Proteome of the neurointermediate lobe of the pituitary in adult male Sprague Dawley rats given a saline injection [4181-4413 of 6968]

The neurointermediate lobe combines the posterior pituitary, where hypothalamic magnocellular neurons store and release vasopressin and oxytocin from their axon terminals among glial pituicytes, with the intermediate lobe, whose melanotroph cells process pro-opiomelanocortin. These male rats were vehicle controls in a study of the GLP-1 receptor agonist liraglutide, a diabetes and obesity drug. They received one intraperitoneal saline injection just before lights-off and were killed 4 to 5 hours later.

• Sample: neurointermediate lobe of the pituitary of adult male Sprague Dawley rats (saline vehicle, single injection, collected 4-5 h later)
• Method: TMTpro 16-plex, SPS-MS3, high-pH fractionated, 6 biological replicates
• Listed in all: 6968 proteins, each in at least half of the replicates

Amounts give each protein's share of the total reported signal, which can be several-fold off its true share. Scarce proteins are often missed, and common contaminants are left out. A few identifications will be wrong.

• Zfp516, Zinc finger protein 516 | 42 ppm
• Pelo, Protein pelota homolog | 42 ppm
• Gnai3, Guanine nucleotide-binding protein G(i) subunit alpha-3 | 42 ppm
• Qrich1, Glutamine-rich 1 | 42 ppm
• Cd99l2, CD99 antigen-like protein 2 | 42 ppm
• Mif, Macrophage migration inhibitory factor | 42 ppm
• Pomk, Protein O-mannose kinase | 42 ppm
• Deptor, DEP domain-containing MTOR-interacting protein | 42 ppm
• Rnase4, Ribonuclease 4 | 42 ppm
• Gpc4, Glypican 4 | 42 ppm
• Icam1, Intercellular adhesion molecule 1 | 42 ppm
• Alad, Delta-aminolevulinic acid dehydratase | 42 ppm
• Ift74, Intraflagellar transport 74 | 42 ppm
• Gadd45gip1, Large ribosomal subunit protein mL64 | 42 ppm
• Crp, C-reactive protein | 42 ppm
• Crlf3, Cytokine receptor-like factor 3 | 42 ppm
• Smpdl3b, Acid sphingomyelinase-like phosphodiesterase | 42 ppm
• Acss1, Acetyl-coenzyme A synthetase | 42 ppm
• Gmfg, Glia maturation factor | 41 ppm
• Cox6c2, Cytochrome c oxidase subunit 6C-2 | 41 ppm
• Dhx58, RNA helicase | 41 ppm
• Yif1b, Protein YIF1B | 41 ppm
• Sh3bgrl3, Uncharacterized protein | 41 ppm
• Htra2, HtrA serine peptidase 2 | 41 ppm
• Klhdc4, Kelch domain-containing 4 | 41 ppm
• Sytl5, Synaptotagmin-like protein 5 | 41 ppm
• LOC685203, Small membrane A-kinase anchor protein | 41 ppm
• Sept10, Septin | 41 ppm
• Lpgat1, Lysophosphatidylglycerol acyltransferase 1 | 41 ppm
• Sdr39u1, Short chain dehydrogenase/reductase family 39U, member 1 | 41 ppm
• RGD1564804, Similar to chromosome 1 open reading frame 50 | 41 ppm
• Echdc3, Enoyl-CoA hydratase domain-containing protein 3, mitochondrial | 41 ppm
• Slc22a17, Solute carrier family 22 member 17 | 41 ppm
• Rras2, RAS-related 2 | 41 ppm
• AABR07054266.1, Uncharacterized protein | 41 ppm
• Ttc9, Tetratricopeptide repeat domain 9 | 41 ppm
• Lsp1, Lymphocyte-specific protein 1 | 41 ppm
• Ints14, Integrator complex subunit 14 | 41 ppm
• Acp6, Acid phosphatase 6, lysophosphatidic | 41 ppm
• U2af1, RCG60540, isoform CRA_a | 41 ppm
• Znf148, Zinc finger protein 148 | 41 ppm
• Snx25, Sorting nexin 25 | 41 ppm
• Osbpl1a, Oxysterol-binding protein-related protein 1 | 41 ppm
• Snx15, Sorting nexin-15 | 41 ppm
• Exosc3, Exosome component 3 | 41 ppm
• Dcp1a, Decapping mRNA 1A | 41 ppm
• Irf2bp1, Interferon regulatory factor 2 binding protein 1 (Predicted) | 41 ppm
• Dus3l, tRNA-dihydrouridine(47) synthase [NAD(P)(+)]-like | 41 ppm
• Memo1, Protein MEMO1 | 41 ppm
• LOC679739, NADH dehydrogenase (ubiquinone) Fe-S protein 6 | 41 ppm
• Lrrfip2, Leucine-rich repeat flightless-interacting protein 2 | 41 ppm
• Fxyd6, FXYD domain-containing ion transport regulator 6 | 41 ppm
• AC132020.1, 28S ribosomal protein S36, mitochondrial | 41 ppm
• Fbxo30, F-box only protein 30 | 41 ppm
• Isca1, Iron-sulfur cluster assembly 1 homolog, mitochondrial | 41 ppm
• Mif4gd, MIF4G domain-containing protein | 41 ppm
• Taf10, Transcription initiation factor TFIID subunit 10 | 41 ppm
• Atp6v1g1, ATPase H+-transporting V1 subunit G1 | 41 ppm
• Stat6, Signal transducer and activator of transcription 6 | 41 ppm
• Olfml1, Olfactomedin-like protein 1 | 41 ppm
• Llgl2, LLGL scribble cell polarity complex component 2 | 41 ppm
• Ntpcr, Nucleoside-triphosphatase, cancer-related | 41 ppm
• Ppcdc, Phosphopantothenoylcysteine decarboxylase | 41 ppm
• Csf1r, Receptor protein-tyrosine kinase | 41 ppm
• Svip, Small VCP/p97-interacting protein | 40 ppm
• Galt, Galactose-1-phosphate uridylyltransferase | 40 ppm
• Mpv17, Protein Mpv17 | 40 ppm
• Atp7a, Copper-transporting ATPase 1 | 40 ppm
• Sugp1, SURP and G-patch domain-containing protein 1 | 40 ppm
• Gpm6a, Neuronal membrane glycoprotein M6-a | 40 ppm
• B4galt4, Beta-1,4-galactosyltransferase 4 | 40 ppm
• Pdlim7, PDZ and LIM domain protein 7 | 40 ppm
• Nol9, Nucleolar protein 9 | 40 ppm
• Srsf9, Serine/arginine-rich splicing factor 9 | 40 ppm
• Mthfr, 5,10-methylenetetrahydrofolate reductase (NADPH) (Predicted), isoform CRA_d | 40 ppm
• Znrd2, Mammary tumor virus receptor 2, isoform CRA_a | 40 ppm
• Kpna4, Karyopherin subunit alpha 4 | 40 ppm
• Znf709l, Zinc finger protein 709 like | 40 ppm
• Alg11, GDP-Man:Man(3)GlcNAc(2)-PP-Dol alpha-1,2-mannosyltransferase | 40 ppm
• Smyd3, SET and MYND domain-containing 3 | 40 ppm
• Nr3c1, Glucocorticoid receptor | 40 ppm
• Nubp2, Cytosolic Fe-S cluster assembly factor NUBP2 | 40 ppm
• Rbpms, RNA-binding protein with multiple splicing | 40 ppm
• C1galt1c1, C1GALT1-specific chaperone 1 | 40 ppm
• Bcap29, B-cell receptor-associated protein 29 | 40 ppm
• Cdc37l1, Hsp90 co-chaperone Cdc37-like 1 | 40 ppm
• Rasa4, RAS p21 protein activator 4 | 40 ppm
• LOC100359687, Mitochondrial ribosomal protein L1 | 40 ppm
• Gca, Grancalcin | 40 ppm
• Ngly1, Peptide-N(4)-(N-acetyl-beta-glucosaminyl)asparagine amidase | 40 ppm
• Pkd2, Polycystin 2, transient receptor potential cation channel | 40 ppm
• Bdh2, Dehydrogenase/reductase SDR family member 6 | 40 ppm
• Gcdh, Glutaryl-CoA dehydrogenase | 40 ppm
• Tmem214, Transmembrane protein 214 | 40 ppm
• Selenop, Selenoprotein P | 40 ppm
• Polr2j, Polymerase (RNA) II (DNA directed) polypeptide J (Predicted) | 40 ppm
• Krit1, KRIT1, ankyrin repeat-containing | 40 ppm
• Astn2, Astrotactin 2 | 40 ppm
• Champ1, Chromosome alignment maintaining phosphoprotein 1 | 40 ppm
• F12, Coagulation factor XII | 40 ppm
• Dcun1d3, DCN1-like protein 3 | 40 ppm
• Fads2, Acyl-CoA 6-desaturase | 40 ppm
• Mbp, Myelin basic protein | 40 ppm
• Dcxr, L-xylulose reductase | 40 ppm
• Slc12a7, Solute carrier family 12 member 7 | 40 ppm
• S100a4, Protein S100-A4 | 40 ppm
• Sash1, SAM and SH3 domain-containing 1 | 40 ppm
• B3galt1, Hexosyltransferase | 40 ppm
• Hax1, HCLS1-associated protein X-1 | 39 ppm
• Pigs, GPI-anchor transamidase component PIGS | 39 ppm
• Chd1, DNA helicase | 39 ppm
• Atg2b, Autophagy-related 2B | 39 ppm
• Dcaf1, DDB1 and CUL4-associated factor 1 | 39 ppm
• Brinp1, BMP/retinoic acid-inducible neural-specific protein 1 | 39 ppm
• Mvb12a, Multivesicular body subunit 12A | 39 ppm
• Sepsecs, O-phosphoseryl-tRNA(Sec) selenium transferase | 39 ppm
• Dph6, Diphthine--ammonia ligase | 39 ppm
• Usp46, Ubiquitin carboxyl-terminal hydrolase 46 | 39 ppm
• Adipor1, Adiponectin receptor 1 | 39 ppm
• Cpt1c, Palmitoyl thioesterase CPT1C | 39 ppm
• Cfhr1, Complement factor H-related 1 | 39 ppm
• Capn5, Calpain-5 | 39 ppm
• Mt3, Metallothionein-3 | 39 ppm
• Lmtk2, Lemur tyrosine kinase 2 | 39 ppm
• Fhod1, Formin homology 2 domain-containing 1 | 39 ppm
• Cacfd1, Calcium channel flower homolog | 39 ppm
• LOC120102889, Major urinary protein-like | 39 ppm
• Crtapl1, Cartilage-associated protein-like 1 | 39 ppm
• Nfyc, Nuclear transcription factor Y subunit gamma | 39 ppm
• LOC102548503, Zinc finger protein 235-like | 39 ppm
• Hdac5, Histone deacetylase 5 | 39 ppm
• Emc7, ER membrane protein complex subunit 7 | 39 ppm
• Rbck1, RanBP-type and C3HC4-type zinc finger-containing protein 1 | 39 ppm
• RGD1307100, Similar to RIKEN cDNA D630029K19 | 39 ppm
• Ddx24, RNA helicase | 39 ppm
• Fgfr1op2, FGFR1 oncogene partner 2 homolog | 39 ppm
• Exosc9, Exosome complex component RRP45 | 39 ppm
• Selenom, Selenoprotein M | 39 ppm
• Cep97, Centrosomal protein 97 | 39 ppm
• Exosc7, Exosome component 7 | 38 ppm
• Mdk, Midkine | 38 ppm
• Exosc4, Exosome component 4 | 38 ppm
• LOC690000, Similar to CG3740-PA | 38 ppm
• Uhrf1bp1, UHRF1-binding protein 1 | 38 ppm
• Ppwd1, Peptidylprolyl isomerase domain and WD repeat containing 1 (Predicted) | 38 ppm
• Gopc, Golgi-associated PDZ and coiled-coil motif-containing | 38 ppm
• Sema4c, Sema domain, immunoglobulin domain (Ig), transmembrane domain (TM) and short cytoplasmic domain, (Semaphorin) 4C (Predicted) | 38 ppm
• Ift27, Intraflagellar transport 27 | 38 ppm
• Ccdc141, Coiled-coil domain-containing protein 141 | 38 ppm
• Hexim1, Protein HEXIM1 | 38 ppm
• Uvrag, Similar to UV radiation resistance associated, isoform CRA_d | 38 ppm
• Ndufaf2, NADH:ubiquinone oxidoreductase complex assembly factor 2 | 38 ppm
• Ncoa2, Nuclear receptor coactivator 2 | 38 ppm
• Xaf1, XIAP-associated factor 1 | 38 ppm
• Nt5c3b, 7-methylguanosine phosphate-specific 5'-nucleotidase | 38 ppm
• Pmm1, Phosphomannomutase | 38 ppm
• Thoc5, THO complex subunit 5 homolog | 38 ppm
• Pfkfb1, 6-phosphofructo-2-kinase/fructose-2, 6-biphosphatase 1, isoform CRA_b | 38 ppm
• Rictor, RPTOR-independent companion of MTOR, complex 2 | 38 ppm
• Triap1, TP53 regulated inhibitor of apoptosis 1 | 38 ppm
• Sdf2, Stromal cell derived factor 2 (Predicted), isoform CRA_b | 38 ppm
• Pdlim4, PDZ and LIM domain protein 4 | 38 ppm
• Q505I4, UPF0235 protein C15orf40 homolog | 38 ppm
• P3h1, Procollagen-proline 3-dioxygenase | 38 ppm
• Nosip, Nitric oxide synthase-interacting protein | 38 ppm
• Septin5, Septin-5 | 38 ppm
• Aktip, AKT-interacting protein | 38 ppm
• Cdc73, Parafibromin | 38 ppm
• Ripor1, Rho family-interacting cell polarization regulator 1 | 38 ppm
• Fnbp4, Formin-binding protein 4 | 38 ppm
• Prmt9, Protein arginine methyltransferase 9 | 38 ppm
• Sar1b, Small COPII coat GTPase SAR1B | 38 ppm
• Rab15, Ras-related protein Rab-15 | 38 ppm
• Appl2, DCC-interacting protein 13-beta | 38 ppm
• Ncstn, Nicastrin | 38 ppm
• Cpox, Oxygen-dependent coproporphyrinogen-III oxidase, mitochondrial | 38 ppm
• Dpcd, Protein DPCD | 38 ppm
• Fam219a, Family with sequence similarity 219, member A | 38 ppm
• Fam177a1, Family with sequence similarity 177, member A1 | 38 ppm
• Mras, Ras-related protein M-Ras | 38 ppm
• Rnf2, E3 ubiquitin-protein ligase RING2 | 38 ppm
• Zyg11b, Zyg-11 family member B, cell cycle regulator | 38 ppm
• Mfap4, Microfibril-associated protein 4 | 38 ppm
• Polr2g, DNA-directed RNA polymerase II subunit RPB7 | 38 ppm
• Slc30a5, Solute carrier family 30 (Zinc transporter), member 5 (Predicted) | 37 ppm
• Ripk1, Receptor (TNFRSF)-interacting serine-threonine kinase 1 (Predicted) | 37 ppm
• Iws1, Protein IWS1 homolog | 37 ppm
• Golga7, Golgin subfamily A member 7 | 37 ppm
• Arl10, ADP-ribosylation factor-like 10 | 37 ppm
• Fpgt, Fucose-1-phosphate guanylyltransferase | 37 ppm
• Gosr1, Golgi SNAP receptor complex member 1 | 37 ppm
• Il18, Interleukin-18 | 37 ppm
• Ube2j1, Ubiquitin-conjugating enzyme E2, J1 | 37 ppm
• Snu13, NHP2-like protein 1 | 37 ppm
• Prkci, Protein kinase C iota type | 37 ppm
• Ints1, Integrator complex subunit 1 | 37 ppm
• Cdc27, Cell division cycle protein 27 homolog | 37 ppm
• Rab9a, Ras-related protein Rab-9A | 37 ppm
• Cpeb3, Cytoplasmic polyadenylation element-binding protein 3 | 37 ppm
• Mta2, Metastasis-associated 1 family, member 2 | 37 ppm
• Reep2, Receptor expression-enhancing protein | 37 ppm
• Glt8d1, Glycosyltransferase 8 domain-containing protein 1 | 37 ppm
• Zdhhc13, Zinc finger DHHC-type palmitoyltransferase 13 | 37 ppm
• Aqr, RNA helicase aquarius | 37 ppm
• Reps1, RALBP1-associated Eps domain-containing 1 | 37 ppm
• Fah, Fumarylacetoacetase | 37 ppm
• Znfx1, Zinc finger, NFX1-type-containing 1 | 37 ppm
• Pelp1, Proline-, glutamic acid- and leucine-rich protein 1 | 37 ppm
• Sergef, Secretion-regulating guanine nucleotide exchange factor | 37 ppm
• Cog3, Component of oligomeric golgi complex 3 | 37 ppm
• Yipf4, Protein YIPF4 | 37 ppm
• Lsm8, U6 snRNA-associated Sm-like protein LSm8 | 37 ppm
• Snrpb2, Small nuclear ribonucleoprotein polypeptide B2 | 37 ppm
• Ptdss1, Phosphatidylserine synthase | 37 ppm
• Ascc2, Activating signal cointegrator 1 complex subunit 2 | 37 ppm
• Cybb, Cytochrome b-245, beta polypeptide | 37 ppm
• Smarcd3, RCG24403, isoform CRA_b | 37 ppm
• St3gal5, Lactosylceramide alpha-2,3-sialyltransferase | 37 ppm
• Dpp10, Inactive dipeptidyl peptidase 10 | 37 ppm
• Fcho2, F-BAR domain only protein 2 | 37 ppm
• Stx8, Syntaxin-8 | 37 ppm
• AABR07021086.1, Gp_dh_N domain-containing protein | 37 ppm
• Polr2e, DNA-directed RNA polymerases I, II, and III subunit RPABC1 | 37 ppm
• Vcan, Versican core protein | 37 ppm
• Cul9, Cullin 9 | 37 ppm
• Terf2ip, Telomeric repeat-binding factor 2-interacting protein 1 | 37 ppm
• Ptpre, Receptor-type tyrosine-protein phosphatase epsilon | 37 ppm
• Snrpc, U1 small nuclear ribonucleoprotein C | 37 ppm
• Dgat1, Diacylglycerol O-acyltransferase 1 | 37 ppm
• Slc2a1, Solute carrier family 2, facilitated glucose transporter member 1 | 37 ppm
• Msmo1, Methylsterol monooxygenase 1 | 37 ppm
• Muc5b, Mucin 5B, oligomeric mucus/gel-forming | 37 ppm
• D2hgdh, D-2-hydroxyglutarate dehydrogenase, mitochondrial | 37 ppm